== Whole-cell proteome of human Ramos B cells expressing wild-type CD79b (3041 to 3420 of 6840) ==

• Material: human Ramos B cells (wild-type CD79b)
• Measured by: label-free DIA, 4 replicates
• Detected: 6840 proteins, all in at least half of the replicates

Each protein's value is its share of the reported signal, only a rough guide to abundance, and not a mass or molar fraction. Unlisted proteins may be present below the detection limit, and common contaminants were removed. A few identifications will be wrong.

• B3GAT3, Galactosylgalactosylxylosylprotein 3-beta-glucuronosyltransferase 3; 35 ppm
• DIAPH3, Protein diaphanous homolog 3; 35 ppm
• EIF2B5, Translation initiation factor eIF2B subunit epsilon; 35 ppm
• RUFY1, RUN and FYVE domain-containing protein 1; 35 ppm
• PXN, Paxillin; 35 ppm
• ARL3, ADP-ribosylation factor-like protein 3; 35 ppm
• PEX11B, Peroxisomal membrane protein 11B; 35 ppm
• SNUPN, Snurportin-1; 35 ppm
• SHPK, Sedoheptulokinase; 35 ppm
• CPSF2, Cleavage and polyadenylation specificity factor subunit 2; 35 ppm
• CTDP1, RNA polymerase II subunit A C-terminal domain phosphatase; 34 ppm
• PLS1, Plastin-1; 34 ppm
• RNF168, E3 ubiquitin-protein ligase RNF168; 34 ppm
• MBD3, Methyl-CpG-binding domain protein 3; 34 ppm
• NDUFB3, NADH dehydrogenase [ubiquinone] 1 beta subcomplex subunit 3; 34 ppm
• ZW10, Centromere/kinetochore protein zw10 homolog; 34 ppm
• CLPTM1, Putative lipid scramblase CLPTM1; 34 ppm
• NSUN5, 28S rRNA (cytosine-C(5))-methyltransferase; 34 ppm
• GDAP1, Ganglioside-induced differentiation-associated protein 1; 34 ppm
• MCUR1, Mitochondrial calcium uniporter regulator 1; 34 ppm
• REXO2, Oligoribonuclease, mitochondrial; 34 ppm
• ITGB7, Integrin beta-7; 34 ppm
• YJU2, Splicing factor YJU2; 34 ppm
• RAB11B, Ras-related protein Rab-11B; 34 ppm
• RAP1B, Ras-related protein Rap-1b; 34 ppm
• DDX52, Probable ATP-dependent RNA helicase DDX52; 34 ppm
• TMEM126A, Transmembrane protein 126A; 34 ppm
• SNRPC, U1 small nuclear ribonucleoprotein C; 34 ppm
• METTL13, eEF1A lysine and N-terminal methyltransferase; 34 ppm
• ITPR3, Inositol 1,4,5-trisphosphate-gated calcium channel ITPR3; 34 ppm
• SPTLC2, Serine palmitoyltransferase 2; 34 ppm
• PCF11, Pre-mRNA cleavage complex 2 protein Pcf11; 34 ppm
• FANCI, Fanconi anemia group I protein; 34 ppm
• CHMP6, Charged multivesicular body protein 6; 34 ppm
• KDM3A, Lysine-specific demethylase 3A; 34 ppm
• MRPL14, Large ribosomal subunit protein uL14m; 34 ppm
• PRPF18, Pre-mRNA-splicing factor 18; 34 ppm
• SBNO1, Protein strawberry notch homolog 1; 34 ppm
• FGD4, FYVE, RhoGEF and PH domain containing 4; 34 ppm
• TRAPPC2L, Trafficking protein particle complex subunit 2-like protein; 34 ppm
• NRBF2, Nuclear receptor-binding factor 2; 34 ppm
• LPCAT1, Lysophosphatidylcholine acyltransferase 1; 34 ppm
• TMSB4X, Thymosin beta-4; 34 ppm
• CPSF1, Cleavage and polyadenylation specificity factor subunit 1; 34 ppm
• TRIQK, Triple QxxK/R motif-containing protein; 34 ppm
• NSA2, Ribosome biogenesis protein NSA2 homolog; 34 ppm
• NDC1, Nucleoporin NDC1; 34 ppm
• PLD3, 5'-3' exonuclease PLD3; 34 ppm
• ERF, ETS domain-containing transcription factor ERF; 34 ppm
• EIF4G3, Eukaryotic translation initiation factor 4 gamma 3; 34 ppm
• TNIP1, TNFAIP3-interacting protein 1; 34 ppm
• ASH2L, Set1/Ash2 histone methyltransferase complex subunit ASH2; 34 ppm
• FRMD8, FERM domain-containing protein 8; 34 ppm
• MTM1, Myotubularin; 34 ppm
• DDRGK1, DDRGK domain-containing protein 1; 34 ppm
• NEDD8, Ubiquitin-like protein NEDD8; 33 ppm
• CPD, Carboxypeptidase D; 33 ppm
• NCF1, Neutrophil cytosol factor 1; 33 ppm
• RING1, E3 ubiquitin-protein ligase RING1; 33 ppm
• SETX, Probable helicase senataxin; 33 ppm
• PDHX, Pyruvate dehydrogenase protein X component, mitochondrial; 33 ppm
• EMC10, ER membrane protein complex subunit 10; 33 ppm
• NKTR, NK-tumor recognition protein; 33 ppm
• PIP4K2B, Phosphatidylinositol 5-phosphate 4-kinase type-2 beta; 33 ppm
• CSNK1D, Casein kinase I isoform delta; 33 ppm
• PYCARD, Apoptosis-associated speck-like protein containing a CARD; 33 ppm
• FAM32A, Protein FAM32A; 33 ppm
• BICD2, Protein bicaudal D homolog 2; 33 ppm
• POLR2I, DNA-directed RNA polymerase II subunit RPB9; 33 ppm
• RAB27A, Ras-related protein Rab-27A; 33 ppm
• RBM27, RNA-binding protein 27; 33 ppm
• BDH2, Dehydrogenase/reductase SDR family member 6; 33 ppm
• RRS1, Ribosome biogenesis regulatory protein homolog; 33 ppm
• MSL1, Male-specific lethal 1 homolog; 33 ppm
• BRAP, BRCA1-associated protein; 33 ppm
• SHC1, SHC-transforming protein 1; 33 ppm
• KATNA1, Katanin p60 ATPase-containing subunit A1; 33 ppm
• JAK1, Tyrosine-protein kinase JAK1; 33 ppm
• RPA3, Replication protein A 14 kDa subunit; 33 ppm
• GATB, Glutamyl-tRNA(Gln) amidotransferase subunit B, mitochondrial; 33 ppm
• ZNG1A, Zinc-regulated GTPase metalloprotein activator 1A; 33 ppm
• SLC35F6, Solute carrier family 35 member F6; 33 ppm
• UBP1, Upstream-binding protein 1; 33 ppm
• VAC14, Protein VAC14 homolog; 33 ppm
• TRIM33, E3 ubiquitin-protein ligase TRIM33; 33 ppm
• NOM1, Nucleolar MIF4G domain-containing protein 1; 33 ppm
• NOP58, Nucleolar protein 58; 33 ppm
• NUP62, Nuclear pore glycoprotein p62; 33 ppm
• QSER1, Glutamine and serine rich 1; 33 ppm
• BCL10, B-cell lymphoma/leukemia 10; 33 ppm
• MAD1L1, Mitotic spindle assembly checkpoint protein MAD1; 33 ppm
• MTG1, Mitochondrial ribosome-associated GTPase 1; 32 ppm
• ATG2B, Autophagy-related protein 2 homolog B; 32 ppm
• ETNK1, Ethanolamine kinase 1; 32 ppm
• HLA-DQB1, HLA class II histocompatibility antigen, DQ beta 1 chain; 32 ppm
• DNAJC12, DnaJ homolog subfamily C member 12; 32 ppm
• ABRAXAS2, BRISC complex subunit Abraxas 2; 32 ppm
• KIFBP, KIF-binding protein; 32 ppm
• RABGGTB, Geranylgeranyl transferase type-2 subunit beta; 32 ppm
• CGGBP1, CGG triplet repeat-binding protein 1; 32 ppm
• ATAT1, Alpha-tubulin N-acetyltransferase 1; 32 ppm, found in 3 of 4
• NUP188, Nucleoporin NUP188; 32 ppm
• ZNF638, Zinc finger protein 638; 32 ppm
• BCL6, B-cell lymphoma 6 protein; 32 ppm
• MAP4K2, Mitogen-activated protein kinase kinase kinase kinase 2; 32 ppm
• MRPL20, Large ribosomal subunit protein bL20m; 32 ppm
• INPP5B, Type II inositol 1,4,5-trisphosphate 5-phosphatase; 32 ppm
• CDC73, Parafibromin; 32 ppm
• WASHC5, WASH complex subunit 5; 32 ppm
• SPAST, Spastin; 32 ppm
• HDHD3, Haloacid dehalogenase-like hydrolase domain-containing protein 3; 32 ppm
• CARS2, Probable cysteine--tRNA ligase, mitochondrial; 32 ppm
• PLEK, Pleckstrin; 32 ppm
• ADA2, Adenosine deaminase 2; 32 ppm
• MT-CO3, Cytochrome c oxidase subunit 3; 32 ppm
• RINT1, RAD50-interacting protein 1; 32 ppm
• WDR48, WD repeat-containing protein 48; 32 ppm
• RABEPK, Rab9 effector protein with kelch motifs; 32 ppm
• NDUFAF3, NADH dehydrogenase [ubiquinone] 1 alpha subcomplex assembly factor 3; 32 ppm
• SUPV3L1, ATP-dependent RNA helicase SUPV3L1, mitochondrial; 32 ppm
• PDXP, Chronophin; 32 ppm
• CNPY3, Protein canopy homolog 3; 32 ppm
• TRAPPC4, Trafficking protein particle complex subunit 4; 32 ppm
• VRK3, Serine/threonine-protein kinase VRK3; 32 ppm
• CCDC43, Coiled-coil domain-containing protein 43; 32 ppm
• NEMF, Ribosome quality control complex subunit NEMF; 32 ppm
• FLYWCH2, FLYWCH family member 2; 32 ppm
• SEC61B, Protein transport protein Sec61 subunit beta; 32 ppm
• POP1, Ribonucleases P/MRP protein subunit POP1; 32 ppm
• SORBS2, Sorbin and SH3 domain containing 2; 32 ppm
• FAM114A2, Protein FAM114A2; 32 ppm
• LEO1, RNA polymerase-associated protein LEO1; 32 ppm
• RAB43, Ras-related protein Rab-43; 32 ppm
• TMEM68, DGAT1/2-independent enzyme synthesizing storage lipids; 32 ppm
• CBL, E3 ubiquitin-protein ligase CBL; 32 ppm
• CCDC117, Coiled-coil domain-containing protein 117; 32 ppm
• MID1IP1, Mid1-interacting protein 1; 32 ppm
• ZBTB11, Zinc finger and BTB domain-containing protein 11; 32 ppm
• AKT2, RAC-beta serine/threonine-protein kinase; 32 ppm
• TTPAL, Alpha-tocopherol transfer protein-like; 32 ppm
• THOC6, THO complex subunit 6; 32 ppm
• CEP135, Centrosomal protein of 135 kDa; 32 ppm
• MED23, Mediator of RNA polymerase II transcription subunit 23; 32 ppm
• NFKBIB, NF-kappa-B inhibitor beta; 32 ppm
• EXOSC1, Exosome complex component CSL4; 31 ppm
• USP34, Ubiquitin carboxyl-terminal hydrolase 34; 31 ppm
• STX6, Syntaxin-6; 31 ppm
• VPS36, Vacuolar protein-sorting-associated protein 36; 31 ppm
• MON2, Protein MON2 homolog; 31 ppm
• STOML2, Stomatin-like protein 2, mitochondrial; 31 ppm
• MAP3K20, Mitogen-activated protein kinase kinase kinase 20; 31 ppm
• PTPN2, Tyrosine-protein phosphatase non-receptor type 2; 31 ppm
• TXN2, Thioredoxin, mitochondrial; 31 ppm
• PIK3R1, Phosphatidylinositol 3-kinase regulatory subunit alpha; 31 ppm
• PPIP5K2, Inositol hexakisphosphate and diphosphoinositol-pentakisphosphate kinase; 31 ppm
• ZNF451, E3 SUMO-protein ligase ZNF451; 31 ppm
• CXXC1, CXXC-type zinc finger protein 1; 31 ppm
• ATR, Serine/threonine-protein kinase ATR; 31 ppm
• THUMPD3, tRNA (guanine(6)-N(2))-methyltransferase THUMP3; 31 ppm
• CD22, B-cell receptor CD22; 31 ppm
• DLGAP5, Disks large-associated protein 5; 31 ppm
• ABHD11, sn-1-specific diacylglycerol lipase ABHD11; 31 ppm
• ZBTB21, Zinc finger and BTB domain-containing protein 21; 31 ppm
• MTFP1, Mitochondrial fission process protein 1; 31 ppm
• ABCC1, Multidrug resistance-associated protein 1; 31 ppm
• DNAJC6, Auxilin; 31 ppm
• TELO2, Telomere length regulation protein TEL2 homolog; 31 ppm
• GOLPH3L, Golgi phosphoprotein 3-like; 31 ppm
• UCKL1, Uridine-cytidine kinase-like 1; 31 ppm
• BCL2L1, Bcl-2-like protein 1; 31 ppm
• GFUS, GDP-L-fucose synthase; 31 ppm
• IRF2BP1, Interferon regulatory factor 2-binding protein 1; 31 ppm
• KANSL1, KAT8 regulatory NSL complex subunit 1; 31 ppm
• MECR, Enoyl-[acyl-carrier-protein] reductase, mitochondrial; 31 ppm
• DR1, Protein Dr1; 31 ppm
• ARHGAP25, Rho GTPase-activating protein 25; 31 ppm
• NOP56, Nucleolar protein 56; 31 ppm
• DDHD1, Phospholipase DDHD1; 31 ppm
• CASP8, Caspase-8; 31 ppm
• USP48, Ubiquitin carboxyl-terminal hydrolase 48; 31 ppm
• DOK3, Docking protein 3; 31 ppm
• STX8, Syntaxin-8; 31 ppm
• NOSIP, Nitric oxide synthase-interacting protein; 31 ppm
• RAD17, Cell cycle checkpoint protein RAD17; 31 ppm
• GNB1L, Guanine nucleotide-binding protein subunit beta-like protein 1; 31 ppm
• HIGD2A, HIG1 domain family member 2A, mitochondrial; 31 ppm
• PRKD2, Serine/threonine-protein kinase D2; 31 ppm
• ILVBL, 2-hydroxyacyl-CoA lyase 2; 31 ppm
• RABL3, Rab-like protein 3; 31 ppm
• ORC6, Origin recognition complex subunit 6; 31 ppm
• RABGEF1, Rab5 GDP/GTP exchange factor; 31 ppm
• ZNF460, Zinc finger protein 460; 31 ppm
• ARHGAP30, Rho GTPase-activating protein 30; 31 ppm
• MGST1, Microsomal glutathione S-transferase 1; 31 ppm
• ARL1, ADP-ribosylation factor-like protein 1; 31 ppm
• MRPS15, Small ribosomal subunit protein uS15m; 31 ppm
• SMAD4, Mothers against decapentaplegic homolog 4; 31 ppm
• PRP4K, Serine/threonine-protein kinase PRP4 homolog; 31 ppm
• GEMIN2, Gem-associated protein 2; 31 ppm
• SMCHD1, Structural maintenance of chromosomes flexible hinge domain-containing protein 1; 31 ppm
• MICAL3, [F-actin]-monooxygenase MICAL3; 31 ppm
• SPATS2, Spermatogenesis-associated serine-rich protein 2; 31 ppm
• ACBD6, Acyl-CoA-binding domain-containing protein 6; 31 ppm
• CEP85, Centrosomal protein of 85 kDa; 31 ppm
• GLB1, Beta-galactosidase; 31 ppm
• RMDN1, Regulator of microtubule dynamics protein 1; 31 ppm
• MUS81, Structure-specific endonuclease subunit MUS81; 30 ppm
• KHDC4, KH homology domain-containing protein 4; 30 ppm
• ITPR1, Inositol 1,4,5-trisphosphate receptor; 30 ppm
• DUS1L, tRNA-dihydrouridine(16/17) synthase [NAD(P)(+)]-like; 30 ppm
• CCDC93, Coiled-coil domain-containing protein 93; 30 ppm
• ASCC1, Activating signal cointegrator 1 complex subunit 1; 30 ppm
• EXOSC6, Exosome complex component MTR3; 30 ppm
• NIFK, MKI67 FHA domain-interacting nucleolar phosphoprotein; 30 ppm
• PRPF38A, Pre-mRNA-splicing factor 38A; 30 ppm
• RBBP6, E3 ubiquitin-protein ligase RBBP6; 30 ppm
• GPATCH11, G patch domain-containing protein 11; 30 ppm
• SASS6, Spindle assembly abnormal protein 6 homolog; 30 ppm
• COG7, Conserved oligomeric Golgi complex subunit 7; 30 ppm
• C19orf53, Leydig cell tumor 10 kDa protein homolog; 30 ppm
• OSBPL8, Oxysterol-binding protein-related protein 8; 30 ppm
• RASAL3, RAS protein activator like-3; 30 ppm
• VCL, Vinculin; 30 ppm
• ABI3, ABI gene family member 3; 30 ppm
• SCPEP1, Retinoid-inducible serine carboxypeptidase; 30 ppm
• TMEM101, Transmembrane protein 101; 30 ppm
• VPS11, Vacuolar protein sorting-associated protein 11 homolog; 30 ppm
• GCC2, GRIP and coiled-coil domain-containing protein 2; 30 ppm
• IAH1, Isoamyl acetate-hydrolyzing esterase 1 homolog; 30 ppm
• GET3, ATPase GET3; 30 ppm
• HMMR, Hyaluronan mediated motility receptor; 30 ppm
• RPRD1B, Regulation of nuclear pre-mRNA domain-containing protein 1B; 30 ppm
• SDR39U1, Epimerase family protein SDR39U1; 30 ppm
• CEP68, Centrosomal protein 68; 30 ppm
• TRA2A, Transformer-2 protein homolog alpha; 30 ppm
• RABGAP1, Rab GTPase-activating protein 1; 30 ppm
• PDRG1, p53 and DNA damage-regulated protein 1; 30 ppm
• GSE1, Genetic suppressor element 1; 30 ppm
• AFTPH, Aftiphilin; 30 ppm
• VPS39, Vam6/Vps39-like protein; 30 ppm
• PFKFB4, 6-phosphofructo-2-kinase/fructose-2,6-bisphosphatase 4; 30 ppm
• MRI1, Methylthioribose-1-phosphate isomerase; 30 ppm
• ATP6V1G1, V-type proton ATPase subunit G 1; 30 ppm
• EPS15L1, Epidermal growth factor receptor substrate 15-like 1; 30 ppm
• GATAD2A, Transcriptional repressor p66-alpha; 30 ppm
• MRPL19, Large ribosomal subunit protein bL19m; 30 ppm
• SPCS3, Signal peptidase complex subunit 3; 30 ppm
• SEL1L3, Protein sel-1 homolog 3; 30 ppm
• RPUSD3, Mitochondrial mRNA pseudouridine synthase RPUSD3; 30 ppm
• LY75, Lymphocyte antigen 75; 30 ppm
• SLC25A17, Peroxisomal membrane protein PMP34; 30 ppm
• AGFG1, Arf-GAP domain and FG repeat-containing protein 1; 30 ppm
• C1orf50, Uncharacterized protein C1orf50; 30 ppm
• SMC6, Structural maintenance of chromosomes protein 6; 29 ppm
• MBNL3, Muscleblind-like protein 3; 29 ppm
• DNTTIP1, Deoxynucleotidyltransferase terminal-interacting protein 1; 29 ppm
• DNMBP, Dynamin-binding protein; 29 ppm
• GPATCH8, G patch domain-containing protein 8; 29 ppm
• ABCB1, ATP-dependent translocase ABCB1; 29 ppm
• POP4, Ribonuclease P protein subunit p29; 29 ppm
• TAF6, Transcription initiation factor TFIID subunit 6; 29 ppm
• CAMLG, Guided entry of tail-anchored proteins factor CAMLG; 29 ppm
• PRMT9, Protein arginine N-methyltransferase 9; 29 ppm
• VARS2, Valine--tRNA ligase, mitochondrial; 29 ppm
• UBE2T, Ubiquitin conjugating enzyme E2 T; 29 ppm
• ARHGEF18, Rho guanine nucleotide exchange factor 18; 29 ppm
• IRF5, Interferon regulatory factor 5; 29 ppm
• PHF5A, PHD finger-like domain-containing protein 5A; 29 ppm
• CCM2, Cerebral cavernous malformations 2 protein; 29 ppm
• P2RY8, S-geranylgeranyl-glutathione receptor P2RY8; 29 ppm
• CXorf38, Uncharacterized protein CXorf38; 29 ppm
• ANKRD28, Serine/threonine-protein phosphatase 6 regulatory ankyrin repeat subunit A; 29 ppm
• CDK13, Cyclin-dependent kinase 13; 29 ppm
• TMEM161A, Transmembrane protein 161A; 29 ppm
• THOC1, THO complex subunit 1; 29 ppm
• CCDC59, Thyroid transcription factor 1-associated protein 26; 29 ppm
• MED4, Mediator of RNA polymerase II transcription subunit 4; 29 ppm
• TTC27, Tetratricopeptide repeat protein 27; 29 ppm
• EMC2, ER membrane protein complex subunit 2; 29 ppm
• CHCHD4, Mitochondrial intermembrane space import and assembly protein 40; 29 ppm
• SNAP29, Synaptosomal-associated protein 29; 29 ppm
• MAP7D1, MAP7 domain-containing protein 1; 29 ppm
• RTCA, RNA 3'-terminal phosphate cyclase; 29 ppm
• LRRK1, Leucine-rich repeat serine/threonine-protein kinase 1; 29 ppm
• MARCKSL1, MARCKS-related protein; 29 ppm
• GABPA, GA-binding protein alpha chain; 29 ppm
• EIPR1, EARP and GARP complex-interacting protein 1; 29 ppm
• CTR9, RNA polymerase-associated protein CTR9 homolog; 29 ppm
• TRMT61B, tRNA (adenine(58)-N(1))-methyltransferase, mitochondrial; 29 ppm
• LRRC40, Leucine-rich repeat-containing protein 40; 29 ppm
• MGAT2, Alpha-1,6-mannosyl-glycoprotein 2-beta-N-acetylglucosaminyltransferase; 29 ppm
• SAMD9, Sterile alpha motif domain-containing protein 9; 29 ppm
• SMG1, Serine/threonine-protein kinase SMG1; 29 ppm
• ACSL5, Long-chain-fatty-acid--CoA ligase; 29 ppm
• COQ6, Ubiquinone biosynthesis monooxygenase COQ6, mitochondrial; 29 ppm
• GSPT2, Eukaryotic peptide chain release factor GTP-binding subunit ERF3B; 29 ppm
• BRD8, Bromodomain containing 8; 29 ppm
• HMCES, Abasic site processing protein HMCES; 29 ppm
• SCRIB, Protein scribble homolog; 28 ppm
• MLLT1, Protein ENL; 28 ppm
• MRPL57, Large ribosomal subunit protein mL63; 28 ppm
• RHEB, GTP-binding protein Rheb; 28 ppm
• SMAD2, Mothers against decapentaplegic homolog 2; 28 ppm
• ODR4, Protein odr-4 homolog; 28 ppm
• GIT2, ARF GTPase-activating protein GIT2; 28 ppm
• PPWD1, Peptidylprolyl isomerase domain and WD repeat-containing protein 1; 28 ppm
• OSBPL11, Oxysterol-binding protein-related protein 11; 28 ppm
• COX7A2L, Cytochrome c oxidase subunit 7A2-like, mitochondrial; 28 ppm
• PPIL4, Peptidyl-prolyl cis-trans isomerase-like 4; 28 ppm
• RNGTT, mRNA-capping enzyme; 28 ppm
• TEX264, Testis-expressed protein 264; 28 ppm
• DPY30, Protein dpy-30 homolog; 28 ppm
• HSCB, Iron-sulfur cluster co-chaperone protein HscB; 28 ppm
• DCAF16, DDB1- and CUL4-associated factor 16; 28 ppm
• HSDL1, Inactive hydroxysteroid dehydrogenase-like protein 1; 28 ppm
• PEX16, Peroxisomal membrane protein PEX16; 28 ppm
• PEG10, Paternally expressed 10; 28 ppm
• SEH1L, Nucleoporin SEH1; 28 ppm
• TUBGCP4, Gamma-tubulin complex component 4; 28 ppm
• DCP1B, mRNA-decapping enzyme 1B; 28 ppm
• DHX16, Pre-mRNA-splicing factor ATP-dependent RNA helicase DHX16; 28 ppm
• TBC1D22B, TBC1 domain family member 22B; 28 ppm
• SLC6A6, Sodium- and chloride-dependent taurine transporter; 28 ppm
• PIK3CA, Phosphatidylinositol 4,5-bisphosphate 3-kinase catalytic subunit alpha isoform; 28 ppm
• NMI, N-myc-interactor; 28 ppm
• SMAD1, Mothers against decapentaplegic homolog 1; 28 ppm
• ERLIN1, Erlin-1; 28 ppm
• CNOT2, CCR4-NOT transcription complex subunit 2; 28 ppm
• TDRD3, Tudor domain-containing protein 3; 28 ppm
• VPS35L, VPS35 endosomal protein-sorting factor-like; 28 ppm
• ZZEF1, Zinc finger ZZ-type and EF-hand domain-containing protein 1; 28 ppm
• PPP1R12C, Protein phosphatase 1 regulatory subunit 12C; 28 ppm
• KRAS, GTPase KRas; 28 ppm
• GRK3, G protein-coupled receptor kinase 3; 28 ppm
• BCKDK, Branched-chain alpha-ketoacid dehydrogenase kinase; 28 ppm
• KATNB1, Katanin p80 WD40 repeat-containing subunit B1; 28 ppm
• STX17, Syntaxin-17; 28 ppm
• ERGIC2, Endoplasmic reticulum-Golgi intermediate compartment protein 2; 28 ppm
• GNL3L, Guanine nucleotide-binding protein-like 3-like protein; 28 ppm
• WEE1, Wee1-like protein kinase; 28 ppm
• STAU2, Double-stranded RNA-binding protein Staufen homolog 2; 28 ppm
• MED20, Mediator of RNA polymerase II transcription subunit 20; 28 ppm
• SNX17, Sorting nexin-17; 28 ppm
• CDC7, Cell division cycle 7-related protein kinase; 28 ppm
• DYNLT1, Dynein light chain Tctex-type 1; 28 ppm
• EXOC4, Exocyst complex component 4; 28 ppm
• CDC23, Cell division cycle protein 23 homolog; 28 ppm
• PMS1, PMS1 protein homolog 1; 28 ppm
• NT5DC2, 5'-nucleotidase domain-containing protein 2; 28 ppm
• GOSR2, Golgi SNAP receptor complex member 2; 28 ppm
• TWNK, Twinkle mtDNA helicase; 28 ppm
• LLPH, Protein LLP homolog; 27 ppm
• POLR2M, DNA-directed RNA polymerase II subunit GRINL1A; 27 ppm
• RPP30, Ribonuclease P protein subunit p30; 27 ppm
• POLR3B, DNA-directed RNA polymerase III subunit RPC2; 27 ppm
• PDSS2, All trans-polyprenyl-diphosphate synthase PDSS2; 27 ppm
• MFN2, Mitofusin-2; 27 ppm
• GTPBP1, GTP-binding protein 1; 27 ppm
• COG4, Conserved oligomeric Golgi complex subunit 4; 27 ppm
• ENY2, Transcription and mRNA export factor ENY2; 27 ppm
• TGFBRAP1, Transforming growth factor-beta receptor-associated protein 1; 27 ppm
• TRMT2A, tRNA (uracil-5-)-methyltransferase homolog A; 27 ppm
• PATL1, Protein PAT1 homolog 1; 27 ppm
• TRMT5, tRNA (guanine(37)-N(1))-methyltransferase; 27 ppm
• STAT5B, Signal transducer and activator of transcription; 27 ppm
• DCTN4, Dynactin subunit 4; 27 ppm
• METTL2B, tRNA N(3)-cytidine methyltransferase METTL2B; 27 ppm
• PEX1, Peroxisomal ATPase PEX1; 27 ppm
• DNAJB14, DnaJ homolog subfamily B member 14; 27 ppm
• LYPLA1, Acyl-protein thioesterase 1; 27 ppm
• MICALL1, MICAL like 1; 27 ppm
• EXOSC3, Exosome complex component RRP40; 27 ppm
• ARL2BP, ADP-ribosylation factor-like protein 2-binding protein; 27 ppm
• VMP1, Vacuole membrane protein 1; 27 ppm
• LYSMD1, LysM and putative peptidoglycan-binding domain-containing protein 1; 27 ppm
• NSUN6, tRNA (cytosine(72)-C(5))-methyltransferase NSUN6; 27 ppm
• TRAPPC8, Trafficking protein particle complex subunit 8; 27 ppm
• UBE2E2, Ubiquitin-conjugating enzyme E2 E2; 27 ppm
• SYNRG, Synergin gamma; 27 ppm
• LIMA1, LIM domain and actin-binding protein 1; 27 ppm